**TGGT1_318310 (Transketolase) in Toxoplasma gondii**

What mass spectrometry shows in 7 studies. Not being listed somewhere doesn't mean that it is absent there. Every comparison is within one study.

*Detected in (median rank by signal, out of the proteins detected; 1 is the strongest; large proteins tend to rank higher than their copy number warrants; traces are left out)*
• tachyzoites; #280 of 4400 (3 studies, 240 to 320)
• cultured cells; #290 of 2600 (1 study)

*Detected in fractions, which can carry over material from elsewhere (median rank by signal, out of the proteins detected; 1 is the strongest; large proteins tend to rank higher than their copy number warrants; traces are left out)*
• tachyzoites, secreted proteins; #78 of 610 (1 study)
• tachyzoites, vesicle-depleted supernatant; #150 of 510 (1 study)

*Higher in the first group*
• Toxoplasma gondii infection vs uninfected, in cultured human cells: quantified only in infected (n=6)

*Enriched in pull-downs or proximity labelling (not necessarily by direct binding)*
• SDHB-HA pull-down vs QCR2-HA pull-down, in anti-HA immunoprecipitations from Toxoplasma gondii tachyzoites: 2.4x (n=4)